# Arabidopsis thaliana At1g75560 (DNA-binding protein)

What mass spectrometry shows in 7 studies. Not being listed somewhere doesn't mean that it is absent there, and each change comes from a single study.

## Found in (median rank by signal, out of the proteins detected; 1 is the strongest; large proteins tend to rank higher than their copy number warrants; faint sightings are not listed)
* mature pollen — #2100 of 3700 (1 study)
* seedling — #4500 of 6800 (1 study)
* whole plant — #6300 of 10000 (1 study)

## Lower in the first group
* nitrogen starvation vs control with nitrogen, in atg7 knockout [Arabidopsis thaliana plants]: quantified only in atg7 control (n=4)
* nitrogen starvation vs control with nitrogen, in atg8 nine-gene mutant [Arabidopsis thaliana plants]: 8× (n=4)

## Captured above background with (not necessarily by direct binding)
* NRPD1-3xFLAG pull-down vs nrpd1-3 mutant without tag [anti-FLAG pull-downs from flowers of Arabidopsis thaliana]: 5.6× (n=3)
* SPL-GFP anti-GFP pull-down vs input [anti-GFP pull-downs from nuclear extracts of induced inflorescences of Arabidopsis thaliana pSPL:SPL-GFP pAP1:AP1-GR ap1 cal plants at 9 days after induction vs nuclear extracts of induced inflorescences of Arabidopsis thaliana pSPL:SPL-GFP pAP1:AP1-GR ap1 cal plants at 9 days after induction]: 7.8× (n=4)
* AtGRP7 RNA-bait pull-down vs empty beads [pull-downs with beads from nucleoplasmic protein extract of Arabidopsis thaliana]: 3× (n=4)